Title: Homo sapiens RASA1 (Ras GTPase-activating protein 1) [P20936] (entries 1 to 202 of 606)

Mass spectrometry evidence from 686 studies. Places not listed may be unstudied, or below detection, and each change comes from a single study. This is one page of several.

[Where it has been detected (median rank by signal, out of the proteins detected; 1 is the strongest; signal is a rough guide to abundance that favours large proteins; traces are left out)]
  placenta barrier model | no. 180 of 7000 (1 study)
  giant cell tumor of bone cells | no. 220 of 7000 (1 study)
  Panc 10.05 cells | no. 440 of 5500 (1 study)
  SNU-387 cells | no. 630 of 6300 (2 studies, 280 to 980)
  chorionic villi | no. 290 of 1100 (2 studies, 210 to 360)
  MDA-MB-231-LM2 cells | no. 740 of 5600 (1 study)
  Calu-3 cells (Homo sapiens with Severe acute respiratory syndrome coronavirus 2) | no. 860 of 7400 (4 studies, 370 to 1600)
  iPSC-derived midbrain progenitor cells | no. 810 of 6700 (1 study)
  organotypic epidermis | no. 820 of 6700 (1 study)
  dermal microvascular endothelial cells | no. 880 of 6500 (1 study)
  MRC-5 cells (Homo sapiens with Simian adenovirus Y25 with Severe acute respiratory syndrome coronavirus 2) | no. 860 of 5900 (1 study)
  placental villi | no. 660 of 3200 (1 study)
  dental pulp stem cells | no. 770 of 4400 (1 study)
  endothelial colony forming cells | no. 1100 of 8300 (1 study)
  placental villi (Homo sapiens with Zika virus) | no. 680 of 3200 (1 study)
  PSN1 cells | no. 1100 of 8900 (1 study)
  PL45 cells | no. 610 of 2500 (1 study)
  THP-1 cells (Homo sapiens with Mycobacterium marinum) | no. 680 of 3100 (1 study)
  TIG-3 cells | no. 1000 of 6700 (1 study)
  LM2 cells | no. 1100 of 7400 (1 study)
  oocytes | no. 550 of 1900 (1 study)
  low-grade serous ovarian cancer cells | no. 740 of 3400 (1 study)
  skeletal muscle myotubes | no. 760 of 3300 (1 study)
  bone marrow mesenchymal stem cells | no. 1000 of 5500 (2 studies, 820 to 1200)
  SW1990 cells | no. 1100 of 7000 (1 study)
  lung microvascular endothelial cells | no. 920 of 4600 (1 study)
  HFFF-TERT fibroblasts (Homo sapiens with human cytomegalovirus) | no. 1000 of 5800 (1 study)
  iPSC-derived neuronal cells | no. 1200 of 7600 (1 study)
  placenta | no. 580 of 1600 (3 studies, 230 to 760)
  HFFF2 cells | no. 1200 of 6700 (1 study)
  platelets | no. 870 of 3300 (6 studies, 610 to 1700)
  SK-BR-3 cells | no. 1200 of 5600 (1 study)
  osteoblasts | no. 1300 of 7100 (1 study)
  RKO cells | no. 1300 of 7000 (5 studies, 770 to 2500)
  MRC-5 cells | no. 1100 of 4700 (2 studies, 930 to 1300)
  HPAC cells | no. 1300 of 6100 (1 study)
  bronchial epithelial cells (Homo sapiens with Severe acute respiratory syndrome coronavirus 2) | no. 1200 of 5400 (1 study)
  kidney tubular epithelial cells | no. 1600 of 9200 (1 study)
  fibroblasts (Homo sapiens with Murine respirovirus) | no. 1400 of 7300 (1 study)
  bronchial epithelial cells (Homo sapiens with Severe acute respiratory syndrome-related coronavirus) | no. 1200 of 5400 (1 study)
  mesangial cells | no. 1400 of 6800 (1 study)
  HT-1080 cells | no. 1200 of 5000 (5 studies, 1100 to 2700)
  mammary epithelial and breast cancer cell lines | no. 1100 of 4300 (1 study)
  luminal progenitor cells | no. 1300 of 5800 (1 study)
  germinal vesicle oocytes | no. 1400 of 6000 (1 study)
  1321N1 cells | no. 1800 of 11000 (1 study)
  BT40 cells | no. 1200 of 4600 (1 study)
  Calu-3 cells | no. 1500 of 7400 (2 studies, 970 to 2100)
  H441 cells | no. 1600 of 7700 (2 studies, 1500 to 1700)
  GSC456 glioblastoma stem cells | no. 1500 of 7000 (1 study)
  1BR3-hTERT cells | no. 1600 of 7400 (1 study)
  blood platelets | no. 820 of 1900 (3 studies, 740 to 1300)
  THP-1 macrophages (Homo sapiens with Vaccinia virus) | no. 1600 of 7200 (1 study)
  iPSC-derived neural cells | no. 1700 of 8300 (1 study)
  osteosarcoma cells | no. 1600 of 7100 (1 study)
  HFFF-TERT fibroblasts (Homo sapiens with Vaccinia virus) | no. 1600 of 6900 (2 studies, 1200 to 1900)
  cancer-associated fibroblasts | no. 1600 of 6700 (2 studies, 600 to 2500)
  renal proximal tubular epithelial cells (Homo sapiens with BK polyomavirus) | no. 1600 of 7500 (1 study)
  hTERT RPE-1 cells | no. 1600 of 7100 (3 studies, 1000 to 2600)
  SNU-C5 cells (Homo sapiens with Escherichia coli) | no. 1800 of 9100 (1 study)
  blood outgrowth endothelial cells | no. 1800 of 8300 (1 study)
  renal proximal tubular epithelial cells | no. 1700 of 7500 (1 study)
  HFFF-TERT fibroblasts | no. 1600 of 6900 (2 studies, 1200 to 2000)
  2-cell embryo | no. 1500 of 6100 (1 study)
  SU.86.86 cells | no. 1800 of 7900 (1 study)
  A-498 cells | no. 1700 of 7400 (1 study)
  THP-1 macrophages | no. 1400 of 4900 (7 studies, 960 to 3000)
  ACHN cells | no. 1200 of 3400 (1 study)
  glioblastoma cells | no. 1900 of 8700 (2 studies)
  MCF7 and T47D cells | no. 1800 of 7400 (1 study)
  BJ-5ta cells | no. 1700 of 6400 (1 study)
  D283 Med cells | no. 2100 of 9600 (1 study)
  cardiac endothelial cells | no. 1900 of 8400 (1 study)
  medulloblastoma tumor | no. 1900 of 8300 (1 study)
  SNU-C5 cells | no. 1900 of 8000 (1 study)
  medulloblastoma | no. 1900 of 7700 (2 studies)
  bronchial epithelial cells | no. 1600 of 5500 (1 study)
  mesenchymal stem cells | no. 1700 of 6300 (3 studies, 1500 to 1800)
  HPAF-II cells | no. 1500 of 4900 (1 study)
  T2 cells | no. 1500 of 4700 (1 study)
  meibomian gland carcinoma cells | no. 1400 of 3800 (1 study)
  lung endothelial cells | no. 2100 of 8500 (1 study)
  Capan-2 cells | no. 1300 of 3600 (2 studies, 1300 to 1400)
  pleura | no. 1700 of 5500 (1 study)
  GAMG cells | no. 1900 of 7000 (2 studies, 1600 to 2100)
  skin organoid epidermis | no. 1900 of 7100 (1 study)
  NCI-H929 cells | no. 2100 of 8500 (1 study)
  iPSC-derived retinal pigment epithelium | no. 2000 of 7600 (1 study)
  trophoblast stem cells | no. 1600 of 5200 (2 studies, 1600 to 1700)
  liver endothelial cells | no. 2100 of 8400 (1 study)
  OCI-Ly1 cells | no. 2000 of 7900 (1 study)
  CHME3 cells | no. 1400 of 3800 (1 study)
  Caco-2 cells | no. 1900 of 6800 (3 studies, 870 to 2400)
  BT-549 cells | no. 1800 of 5900 (4 studies, 580 to 3600)
  HFFF-TERT fibroblasts (Homo sapiens with Human betaherpesvirus 5) | no. 1900 of 7000 (2 studies, 1600 to 2300)
  HFFF2 cells (Homo sapiens with Human betaherpesvirus 5) | no. 1900 of 6800 (1 study)
  brain endothelial cells | no. 2100 of 8500 (1 study)
  colorectal cancer organoids | no. 1800 of 6300 (2 studies, 1700 to 2000)
  CFPAC-1 cells | no. 1100 of 2100 (1 study)
  kidney endothelial cells | no. 2200 of 8500 (1 study)
  myoblasts (Homo sapiens with Zika virus) | no. 1400 of 3300 (1 study)
  synovial fibroblasts | no. 1800 of 6000 (1 study)
  iPSC-derived endothelial cells | no. 2000 of 6700 (1 study)
  induced neurons | no. 2100 of 7600 (3 studies, 1300 to 2100)
  cultured breast cell line | no. 2000 of 6900 (1 study)
  iPSC-derived macrophages | no. 1600 of 4500 (4 studies, 810 to 1700)
  glioma stem cells | no. 2000 of 7000 (3 studies, 1700 to 4200)
  myoblasts | no. 1300 of 2700 (2 studies, 1100 to 1400)
  U-87 MG cells | no. 1800 of 5200 (4 studies, 310 to 1900)
  prefrontal cortex | no. 2300 of 8500 (1 study)
  SCC13 cells | no. 1600 of 4400 (1 study)
  skin fibroblasts | no. 1700 of 4400 (7 studies, 1200 to 3000)
  hCMEC/D3 cells | no. 1900 of 5500 (2 studies, 650 to 3100)
  lentoid bodies | no. 2400 of 8700 (1 study)
  HMC3 cells | no. 2300 of 8200 (1 study)
  intrahepatic cholangiocarcinoma cell lines | no. 1300 of 2700 (1 study)
  BxPC-3 cells | no. 1500 of 3400 (2 studies)
  microglia | no. 2200 of 7200 (1 study)
  NCI-H1568 cells | no. 2200 of 7200 (1 study)
  Hs 578T cells | no. 1900 of 5500 (1 study)
  aortic endothelial cells | no. 2000 of 6100 (2 studies, 1800 to 2300)
  AsPC-1 cells | no. 1900 of 5300 (2 studies, 1800 to 2000)
  MFM223 and MDA-MB-231 cells | no. 2200 of 6900 (1 study)
  dermal lymphatic endothelial cells | no. 1800 of 4600 (1 study)
  cultured adipocytes | no. 2000 of 6000 (1 study)
  low-grade serous ovarian carcinoma cell lines | no. 1900 of 5500 (1 study)
  NCH82 cells | no. 1300 of 2600 (1 study)
  KM12C cells | no. 2200 of 6800 (1 study)
  SK-MEL-28 cells | no. 2800 of 11000 (1 study)
  myotubes | no. 1600 of 3500 (2 studies, 1200 to 2000)
  bone marrow mesenchymal stromal cells | no. 1900 of 4800 (2 studies, 1200 to 2600)
  white matter | no. 2000 of 5200 (2 studies, 1400 to 2500)
  T24 cells | no. 2100 of 6100 (2 studies, 1600 to 2600)
  RPE1 cells | no. 1800 of 4600 (3 studies, 1300 to 2000)
  peripheral blood mononuclear cells | no. 2100 of 6100 (4 studies, 1100 to 3000)
  MDA-MB-231 cells | no. 1900 of 4700 (31 studies, middle half 1500 to 2300)
  BLM cells | no. 2400 of 7700 (1 study)
  fibroblasts (Homo sapiens with human cytomegalovirus) | no. 2200 of 6600 (1 study)
  HSMM-C3 cells | no. 1800 of 4100 (1 study)
  HFF-1 cells | no. 1900 of 4700 (4 studies, 1100 to 2600)
  iPSC-derived astrocytes (Homo sapiens with JC polyomavirus) | no. 2400 of 7600 (1 study)
  NCI-H292 cells | no. 2200 of 6000 (1 study)
  gingival fibroblasts (Homo sapiens with Human alphaherpesvirus 1) | no. 2000 of 5200 (1 study)
  cortical organoids | no. 2000 of 4900 (4 studies, 1600 to 3200)
  metastatic pancreatic ductal adenocarcinoma tumor | no. 2400 of 7000 (1 study)
  SCaBER cells | no. 2100 of 5400 (1 study)
  SK-MEL-147 cells | no. 2500 of 8000 (1 study)
  iPSC-derived astrocytes | no. 2400 of 6900 (3 studies, 1900 to 2900)
  iPSC-derived cortical neurons | no. 2100 of 5500 (2 studies, 1100 to 3100)
  podocytes | no. 1500 of 2700 (2 studies, 1200 to 1700)
  SW480 and SW620 cells | no. 1700 of 3700 (1 study)
  frontal cortex | no. 2100 of 5300 (2 studies, 1900 to 2200)
  MDA-MB-468 cells | no. 2400 of 6700 (3 studies, 1100 to 3100)
  temporal cortex | no. 2000 of 4800 (2 studies, 1700 to 2300)
  liver metastasis | no. 2400 of 7000 (1 study)
  bone marrow mesenchymal progenitor cells | no. 1700 of 3500 (1 study)
  KGN cells | no. 1900 of 4100 (3 studies, 1600 to 1900)
  NCI-H1975 cells | no. 2600 of 7900 (1 study)
  pancreatic duct-like organoids | no. 2100 of 5200 (2 studies, 990 to 3200)
  U-937 cells | no. 2300 of 6400 (3 studies, 2300 to 3500)
  OECM-1 cells | no. 2400 of 6700 (1 study)
  HEK293T cells (Homo sapiens with Severe acute respiratory syndrome coronavirus 2) | no. 2100 of 5200 (1 study)
  urothelial cells | no. 2500 of 7500 (1 study)
  HT-29 cells | no. 2500 of 7500 (5 studies, 1500 to 3000)
  temporal lobe | no. 1800 of 3800 (1 study)
  HFF-1 cells (Homo sapiens with Human betaherpesvirus 5) | no. 2100 of 5100 (1 study)
  pancreatic cancer cells | no. 2500 of 7000 (2 studies, 1700 to 3300)
  dermal fibroblasts | no. 2200 of 5700 (9 studies, middle half 1900 to 2500)
  premotor cortex | no. 1800 of 3700 (1 study)
  urothelial cells (Homo sapiens with BK polyomavirus) | no. 2600 of 7500 (1 study)
  IMR-90 cells | no. 2600 of 7500 (1 study)
  DU145 cells | no. 2300 of 6000 (1 study)
  U1 cells (Homo sapiens with Human immunodeficiency virus 1) | no. 2400 of 6400 (1 study)
  iPSC-derived neurons | no. 2500 of 6800 (6 studies, 1600 to 3400)
  cerebral cortex | no. 2300 of 5600 (3 studies, 2100 to 2900)
  iPSC-derived dopaminergic neurons | no. 2900 of 8800 (1 study)
  KM12SM cells | no. 2500 of 6700 (1 study)
  HPNE cells | no. 2200 of 4900 (1 study)
  fibroblasts | no. 2500 of 6800 (5 studies, 1400 to 4100)
  iPSC-derived microglia | no. 2500 of 6700 (2 studies, 2500 to 2600)
  MCF10A cells | no. 2400 of 6300 (7 studies, 1000 to 4200)
  foreskin fibroblasts | no. 2200 of 5100 (2 studies, 2000 to 2400)
  NALM-6 cells | no. 2800 of 8100 (1 study)
  DAOY cells | no. 2400 of 5900 (2 studies, 1800 to 2900)
  coronary artery smooth muscle cells | no. 1900 of 3800 (1 study)
  lung | no. 3000 of 9800 (2 studies, 2700 to 3400)
  HUVEC | no. 2500 of 6500 (5 studies, 2100 to 3000)
  endothelial cells | no. 2000 of 4300 (1 study)
  testis | no. 2300 of 5700 (1 study)
  SEM cells | no. 2800 of 8100 (1 study)
  SNU-423 cells | no. 2500 of 6600 (1 study)
  skin tumor | no. 2500 of 6500 (1 study)
  U251 cells | no. 2600 of 6600 (2 studies, 1500 to 3600)
  neural stem cells | no. 2900 of 8400 (2 studies, 2700 to 3100)
  brain | no. 2300 of 5100 (3 studies, 2100 to 2900)
  Ewing sarcoma xenograft tumors (Homo sapiens with Mus musculus) | no. 2400 of 5600 (1 study)
  PC-3 cells | no. 2500 of 6400 (9 studies, middle half 1900 to 3200)
  TEX cells | no. 2600 of 6800 (1 study)
  MM.1S cells | no. 2500 of 5900 (7 studies, 1600 to 3400)
  cholangiocytes | no. 2800 of 7500 (1 study)
  EGI-1 cells | no. 2400 of 5800 (1 study)
  A549 cells (Homo sapiens with Simian adenovirus Y25 with Severe acute respiratory syndrome coronavirus 2) | no. 2600 of 6400 (1 study)